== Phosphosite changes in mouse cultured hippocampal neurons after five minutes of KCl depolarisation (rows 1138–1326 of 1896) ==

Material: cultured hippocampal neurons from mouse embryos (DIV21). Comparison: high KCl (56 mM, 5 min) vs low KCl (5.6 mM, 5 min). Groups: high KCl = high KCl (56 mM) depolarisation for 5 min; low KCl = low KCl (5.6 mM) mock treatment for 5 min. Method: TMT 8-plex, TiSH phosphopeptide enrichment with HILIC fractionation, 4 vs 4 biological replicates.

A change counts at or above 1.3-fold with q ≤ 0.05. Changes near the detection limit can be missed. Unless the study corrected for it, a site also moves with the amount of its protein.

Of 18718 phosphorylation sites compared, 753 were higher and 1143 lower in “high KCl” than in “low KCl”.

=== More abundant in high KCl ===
Rho guanine nucleotide exchange factor 11 (Arhgef11 S693) [Q68FM7]: 1.6×; Leucine-rich repeat-containing protein 47 (Lrrc47 S293) [Q505F5]: 1.6×; Heterogeneous nuclear ribonucleoprotein U-like protein 2 (Hnrnpul2 S222) [Q00PI9]: 1.6×; Protein phosphatase 1E (Ppm1e S504) [Q80TL0]: 1.6×; Uncharacterized protein KIAA0513 (Kiaa0513 S208) [Q8R0A7]: 1.6×; Mitogen-activated protein kinase 1 (Mapk1 T183) [P63085]: 1.6×; Ubiquitin-associated protein 2-like (Ubap2l S513) [Q80X50]: 1.5×; Beta-adducin (Add2 S602) [Q9QYB8]: 1.5×; Abscission/NoCut checkpoint regulator (Zfyve19 S219) [Q9DAZ9]: 1.5×; Thyroid hormone receptor-associated protein 3 (Thrap3 S572) [Q569Z6]: 1.5×; Elongation factor 1-beta (Eef1b S128) [O70251]: 1.5×; Rab11 family-interacting protein 5 (Rab11fip5 S545) [Q8R361]: 1.5×; Wolframin (Wfs1 S239) [P56695]: 1.5×; Protein PRRC2C (Prrc2c S610) [Q3TLH4]: 1.5×; CRK SH3-binding GNRP (Rapgef1 S636) [A1L338]: 1.5×; Wolframin (Wfs1 S71) [P56695]: 1.5×; Proton myo-inositol cotransporter (Slc2a13 S44) [Q3UHK1]: 1.5×; F-box only protein 11 (Fbxo11 S146) [Q7TPD1]: 1.5×; Glutamate decarboxylase 1 (Gad1 S77) [P48318]: 1.5×; Phosphoinositide phospholipase C (Plch2 T1010) [A2AP18]: 1.5×; HCLS1-binding protein 3 (Hs1bp3 S266) [Q3TC93]: 1.5×; Serine/threonine-protein kinase BRSK1 (Brsk1 S443) [Q5RJI5]: 1.5×; Microtubule-associated protein 1B (Map1b S1768) [P14873]: 1.5×; Caprin-1 (Caprin1 S305) [Q60865]: 1.5×.
Mitogen-activated protein kinase (Mapk3 Y205) [Q63844]: 1.5×; Cullin-associated NEDD8-dissociated protein 1 (Cand1 S1226) [Q6ZQ38]: 1.5×; Kinesin-like protein (Kif21a S857) [E9Q0J5]: 1.5×; SH3 and multiple ankyrin repeat domains protein 1 (Shank1 S4) [D3YZU1]: 1.5×; Disks large-associated protein 4 (Dlgap4 S611) [B1AZP2]: 1.5×; Ras/Rap GTPase-activating protein SynGAP (Syngap1 S165) [F6SEU4]: 1.5×; UBX domain-containing protein 2B (Ubxn2b S235) [Q0KL01]: 1.5×; Voltage-dependent L-type calcium channel subunit beta-1 (Cacnb1 S186) [Q8R3Z5]: 1.5×; Cyclic AMP-responsive element-binding protein 1 (Creb1 S128) [Q01147]: 1.5×; Chromosome alignment-maintaining phosphoprotein 1 (Champ1 S421) [Q8K327]: 1.5×; COP9 signalosome complex subunit 1 (Gps1 S463) [Q99LD4]: 1.5×; DBIRD complex subunit ZNF326 (Znf326 S118) [O88291]: 1.5×; ADP-ribosylation factor GTPase-activating protein 3 (Arfgap3 S241) [Q9D8S3]: 1.5×; Triple functional domain protein (Trio S2432) [Q0KL02]: 1.5×; Ankyrin repeat domain-containing protein 13C (Ankrd13c S48) [Q3UX43]: 1.5×; Mitoguardin 2 (Miga2 S224) [Q8BK03]: 1.5×; Phosphofurin acidic cluster sorting protein 1 (Pacs1 S529) [Q8K212]: 1.5×; Bridge-like lipid transfer protein family member 3B (Bltp3b S1020) [A2RSJ4]: 1.5×; Heterogeneous nuclear ribonucleoprotein M (Hnrnpm S574) [Q9D0E1]: 1.5×; Consortin (Cnst S291) [Q8CBC4]: 1.5×; Centrosomal protein of 131 kDa (Cep131 S1056) [Q62036]: 1.5×; ADP-ribosylation factor GTPase-activating protein 2 (Arfgap2 T241) [Q99K28]: 1.5×; Transcriptional regulator protein Pur-beta (Purb T161) [O35295]: 1.5×; Gamma-aminobutyric acid type B receptor subunit 1 (Gabbr1 T872) [Q9WV18]: 1.5×.
Nuclear receptor corepressor 1 (Ncor1 S509) [Q60974]: 1.5×; Kinesin-like protein (Kif21a S855) [E9Q0J5]: 1.5×; Glutamate decarboxylase 1 (Gad1 S55) [P48318]: 1.5×; Large ribosomal subunit protein eL6 (Rpl6 S21) [P47911]: 1.5×; LisH domain and HEAT repeat-containing protein KIAA1468 (2310035C23Rik S193) [A0A087WSS1]: 1.5×; Glyceraldehyde-3-phosphate dehydrogenase (Gapdh S264) [P16858]: 1.5×; Striatin-3 (Strn3 S214) [Q9ERG2]: 1.5×; SRC kinase signaling inhibitor 1 (Srcin1 S1240) [Q9QWI6]: 1.5×; Guided entry of tail-anchored proteins factor CAMLG (Camlg S38) [P49070]: 1.5×; Cilia- and flagella-associated protein 36 (Cfap36 S180) [Q8C6E0]: 1.5×; Breakpoint cluster region protein (Bcr S1044) [Q6PAJ1]: 1.5×; E3 ubiquitin-protein ligase HUWE1 (Huwe1 S1368) [Q7TMY8]: 1.5×; Phosphoinositide phospholipase C (Plch2 S987) [A2AP18]: 1.5×; Microtubule-actin cross-linking factor 1 (Macf1 S6924) [E9PVY8]: 1.5×; Leucine-rich repeat and calponin homology domain-containing protein 2 (Lrch2 S323) [Q3UMG5]: 1.5×; Mechanosensitive cation channel TMEM63B (Tmem63b S115) [Q3TWI9]: 1.5×; Synapsin-1 (Syn1 S67) [O88935]: 1.5×; Protein deacetylase HDAC6 (Hdac6 S909) [Q9Z2V5]: 1.5×; Tetratricopeptide repeat protein 1 (Ttc1 S69) [Q91Z38]: 1.5×; Dual specificity calcium/calmodulin-dependent 3',5'-cyclic nucleotide phosphodiesterase 1B (Pde1b S465) [Q01065]: 1.5×; Interferon-inducible double-stranded RNA-dependent protein kinase activator A (Prkra S167) [Q9WTX2]: 1.5×; Protein piccolo (Pclo S1772) [Q9QYX7]: 1.5×; Phosphatidylethanolamine-binding protein 1 (Pebp1 S185) [P70296]: 1.5×; Intersectin-1 (Itsn1 S737) [Q9Z0R4]: 1.5×.
Translocon-associated protein subunit gamma (Ssr3 S105) [Q9DCF9]: 1.5×; Protein TASOR (Tasor S339) [Q69ZR9]: 1.5×; NAD kinase (Nadk S46) [P58058]: 1.5×; Large ribosomal subunit protein eL34 (Rpl34 S113) [Q9D1R9]: 1.5×; Dematin (Dmtn S92) [Q9WV69]: 1.5×; Small glutamine-rich tetratricopeptide repeat-containing protein beta (Sgtb S299) [Q8VD33]: 1.5×; Plasma membrane calcium-transporting ATPase 1 (Atp2b1 S1178) [G5E829]: 1.5×; CAP-Gly domain-containing linker protein 1 (Clip1 S1255) [Q922J3]: 1.5×; Microtubule-associated protein 1A (Map1a S898) [Q9QYR6]: 1.5×; Very-long-chain enoyl-CoA reductase (Tecr S58) [Q9CY27]: 1.5×; Dynactin subunit 2 (Dctn2 T129) [Q99KJ8]: 1.5×; ADP-ribosylation factor GTPase-activating protein 1 (Arfgap1 S384) [Q9EPJ9]: 1.5×; Rho guanine nucleotide exchange factor 11 (Arhgef11 S291) [Q68FM7]: 1.5×; Gamma-aminobutyric acid type B receptor subunit 2 (Gabbr2 S775) [Q80T41]: 1.5×; Microtubule-associated protein 1A (Map1a S991) [Q9QYR6]: 1.5×; Dedicator of cytokinesis protein 10 (Dock10 S1295) [Q8BZN6]: 1.5×; Wolframin (Wfs1 T30) [P56695]: 1.5×; Protein piccolo (Pclo S2495) [Q9QYX7]: 1.5×; Pituitary adenylate cyclase-activating polypeptide type I receptor (Adcyap1r1 S465) [P70205]: 1.5×; Epsin-1 (Epn1 S453) [Q80VP1]: 1.5×; WD repeat and FYVE domain-containing protein 3 (Wdfy3 S3321) [Q6VNB8]: 1.5×; Diacylglycerol lipase-alpha (Dagla S847) [Q6WQJ1]: 1.5×; Eukaryotic translation initiation factor 4B (Eif4b S552) [Q8BGD9]: 1.4×.

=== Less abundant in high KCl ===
MAP7 domain-containing protein 1 (Map7d1 S460) [A2AJI0]: 1.8×; Tripartite motif-containing protein 67 (Trim67 S116) [Q505D9]: 1.8×; Paralemmin-1 (Palm S157) [Q9Z0P4]: 1.8×; MAP7 domain-containing protein 2 (Map7d2 S357) [A2AG50]: 1.7×; Disks large-associated protein 1 (Dlgap1 S144) [Q9D415]: 1.7×; 3',5'-cyclic-AMP phosphodiesterase 4A (Pde4a S152) [O89084]: 1.7×; MICAL-like protein 1 (Micall1 S651) [Q8BGT6]: 1.7×; Afadin (Mllt4 S1221) [E9Q852]: 1.7×; SLIT-ROBO Rho GTPase-activating protein 3 (Srgap3 S1078) [Q812A2]: 1.7×; Calcium-transporting ATPase (Atp2b2 S1170) [Q9R0K7]: 1.7×; Protein phosphatase 1 regulatory subunit 3F (Ppp1r3f S519) [Q9JIG4]: 1.7×; Golgi reassembly-stacking protein 2 (Gorasp2 S448) [Q99JX3]: 1.7×; Arf-GAP with SH3 domain, ANK repeat and PH domain-containing protein 2 (Asap2 S715) [Q7SIG6]: 1.7×; Rho GTPase-activating protein 32 (Arhgap32 S1823) [Q811P8]: 1.7×; Rap1 GTPase-activating protein 1 (Rap1gap S495) [A2ALS5]: 1.7×.
HECT-type E3 ubiquitin transferase (Herc1 S1410) [E9PZP8]: 1.7×; Protocadherin 1 (Pcdh1 S788) [F7BJK1]: 1.7×; Epidermal growth factor receptor kinase substrate 8-like protein 1 (Eps8l1 S544) [Q8R5F8]: 1.7×; Tubulin polymerization-promoting protein (Tppp S159) [Q7TQD2]: 1.7×; Brefeldin A-inhibited guanine nucleotide-exchange protein 3 (Arfgef3 S655) [Q3UGY8]: 1.7×; Serine/threonine-protein kinase DCLK2 (Dclk2 S354) [Q6PGN3]: 1.7×; RAS protein activator like 2 (Rasal2 S1241) [D3YUS5]: 1.7×; Glutamate receptor ionotropic, NMDA 2B (Grin2b S940) [Q01097]: 1.7×; Testis-expressed sequence 2 protein (Tex2 S745) [Q6ZPJ0]: 1.7×; Disks large-associated protein 3 (Dlgap3 T786) [Q6PFD5]: 1.7×; Oxysterol-binding protein (Osbpl6 S190) [Q8BXR9]: 1.7×; Rap1 GTPase-activating protein 1 (Rap1gap S462) [A2ALS5]: 1.7×; Vacuolar protein sorting-associated protein 51 homolog (Vps51 T665) [Q3UVL4]: 1.7×; Sodium/calcium exchanger 1 (Slc8a1 S389) [P70414]: 1.7×; Brefeldin A-inhibited guanine nucleotide-exchange protein 3 (Arfgef3 S534) [Q3UGY8]: 1.7×.
Afadin (Mllt4 S1439) [E9Q852]: 1.7×; Sickle tail protein (Etl4 S1859) [E9QAU4]: 1.7×; Rho GTPase-activating protein 39 (Arhgap39 S402) [P59281]: 1.7×; Cytoplasmic polyadenylation element-binding protein 3 (Cpeb3 S197) [Q7TN99]: 1.7×; Protein furry homolog (Fry S1936) [E9Q8I9]: 1.7×; Band 4.1-like protein 3 (Epb41l3 S804) [Q9WV92]: 1.7×; Sorbin and SH3 domain-containing protein 1 (Sorbs1 S576) [Q62417]: 1.7×; Sodium-dependent neutral amino acid transporter B(0)AT2 (Slc6a15 S687) [Q8BG16]: 1.7×; Activator of 90 kDa heat shock protein ATPase homolog 2 (Ahsa2 S189) [Q8N9S3]: 1.7×; SH3 and multiple ankyrin repeat domains protein 2 (Shank2 S1334) [Q80Z38]: 1.7×; Leucine zipper protein 1 (Luzp1 S424) [Q8R4U7]: 1.7×; Latrophilin-3 (Adgrl3 T1230) [Q80TS3]: 1.7×; Protein bassoon (Bsn S600) [O88737]: 1.7×; Microtubule-associated protein 1A (Map1a S1159) [Q9QYR6]: 1.7×; Sorbin and SH3 domain-containing protein 2 (Sorbs2 S450) [Q3UTJ2]: 1.7×.
Dynamin-1 (Dnm1 S822) [P39053]: 1.7×; Ubiquitin carboxyl-terminal hydrolase 15 (Usp15 S229) [Q8R5H1]: 1.7×; Disks large-associated protein 1 (Dlgap1 S134) [Q9D415]: 1.7×; Serine/threonine-protein kinase PAK 6 (Pak6 S165) [Q3ULB5]: 1.7×; Probable ATP-dependent RNA helicase DDX6 (Ddx6 S92) [P54823]: 1.7×; Protocadherin 1 (Pcdh1 S812) [F7BJK1]: 1.7×; Band 4.1-like protein 4B (Epb4.1l4b T369) [A2ALK6]: 1.7×; Membrane-associated phosphatidylinositol transfer protein 3 (Pitpnm3 S321) [Q3UHE1]: 1.7×; LIM domain only 7 (Lmo7 S1446) [E9PYF4]: 1.7×; SRC kinase signaling inhibitor 1 (Srcin1 S430) [Q9QWI6]: 1.7×; Microtubule-associated protein 1A (Map1a T2182) [Q9QYR6]: 1.7×; Active breakpoint cluster region-related protein (Abr S72) [Q5SSL4]: 1.7×; E3 ubiquitin-protein ligase CBL (Cbl S450) [P22682]: 1.7×; Family with sequence similarity 171, member A1 (Fam171a1 S383) [A2ATL1]: 1.7×; Oligophrenin-1 (Ophn1 S652) [Q99J31]: 1.7×.
Immunoglobulin-like domain-containing receptor 2 (Ildr2 S418) [B5TVM2]: 1.7×; Microtubule-associated protein 2 (Map2 S594) [P20357]: 1.7×; Protein shisa-9 (Shisa9 S377) [Q9CZN4]: 1.7×; Sodium- and chloride-dependent taurine transporter (Slc6a6 S21) [O35316]: 1.7×; Arf-GAP with GTPase, ANK repeat and PH domain-containing protein 1 (Agap1 T303) [Q8BXK8]: 1.7×; Inositol hexakisphosphate and diphosphoinositol-pentakisphosphate kinase 1 (Ppip5k1 S959) [A2ARP1]: 1.7×; Voltage-dependent N-type calcium channel subunit alpha-1B (Cacna1b S2007) [O55017]: 1.7×; A-kinase anchor protein 6 (Akap6 S1328) [E9Q9K8]: 1.7×; Clasp1 S649 [E9QNY9]: 1.7×; C2 calcium-dependent domain-containing protein 4C (C2cd4c S203) [Q5HZI2]: 1.7×; GTPase-activating Rap/Ran-GAP domain-like protein 3 (Garnl3 S893) [Q3V0G7]: 1.7×; IQ motif and SEC7 domain-containing protein 1 (Iqsec1 S415) [Q8R0S2]: 1.7×; Centrosomal protein of 170 kDa protein B (Cep170b S709) [Q80U49]: 1.7×; Death-associated protein kinase 1 (Dapk1 S308) [Q80YE7]: 1.7×; Regulating synaptic membrane exocytosis protein 1 (Rims1 S887) [Q99NE5]: 1.7×.
Proto-oncogene tyrosine-protein kinase Src (Src T36) [P05480]: 1.7×; Ataxin-2-like protein (Atxn2l S337) [Q7TQH0]: 1.7×; Band 4.1-like protein 3 (Epb41l3 T488) [Q9WV92]: 1.7×; Microtubule-associated protein 2 (Map2 S472) [P20357]: 1.7×; A-type voltage-gated potassium channel KCND3 (Kcnd3 S591) [Q9Z0V1]: 1.7×; Transmembrane protein 184B (Tmem184b S384) [Q8BG09]: 1.7×; PH and SEC7 domain-containing protein 1 (Psd S722) [Q5DTT2]: 1.7×; Afadin (Mllt4 S1484) [E9Q852]: 1.7×; Adenomatous polyposis coli protein (Apc S2330) [Q61315]: 1.7×; MAP7 domain-containing protein 1 (Map7d1 S282) [A2AJI0]: 1.7×; Inactive tyrosine-protein kinase PEAK1 (Peak1 S584) [Q69Z38]: 1.7×; Protein piccolo (Pclo S4806) [Q9QYX7]: 1.7×; Signal transducing adapter molecule 1 (Stam S156) [P70297]: 1.7×; Protein phosphatase 1H (Ppm1h T113) [Q3UYC0]: 1.7×; GRB10-interacting GYF protein 1 (Gigyf1 S408) [Q99MR1]: 1.7×.
Phosphatidylinositol 4,5-bisphosphate 5-phosphatase A (Inpp5j S171) [P59644]: 1.7×; Protein shisa-9 (Shisa9 T293) [Q9CZN4]: 1.7×; Palmitoyltransferase ZDHHC5 (Zdhhc5 T454) [Q8VDZ4]: 1.7×; Terminal uridylyltransferase 4 (Tut4 S131) [B2RX14]: 1.7×.